# Helicobacter pylori tRNA-2-methylthio-N(6)-dimethylallyladenosine synthase (miaB)

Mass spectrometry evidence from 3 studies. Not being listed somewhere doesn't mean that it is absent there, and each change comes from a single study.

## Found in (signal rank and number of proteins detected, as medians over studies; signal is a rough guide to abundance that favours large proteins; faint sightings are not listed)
* cultured cells: rank 490 of 1100 (3 studies, 440 to 640)

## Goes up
* trypsin shaving vs no trypsin, 10 min, unfixed cells [shaving supernatant of live Helicobacter pylori strain J99 cells]: 4.6x (n=4)
* trypsin shaving vs no trypsin, 20 min, unfixed cells [shaving supernatant of live Helicobacter pylori strain J99 cells]: 6.4x (n=4)
* trypsin shaving vs no trypsin, 30 min, unfixed cells [shaving supernatant of live Helicobacter pylori strain J99 cells]: 8x (n=4)
* trypsin shaving vs no trypsin, 10 min, PFA-fixed cells [shaving supernatant of live Helicobacter pylori strain J99 cells]: 2.2x (n=4); this study has 2 more such comparisons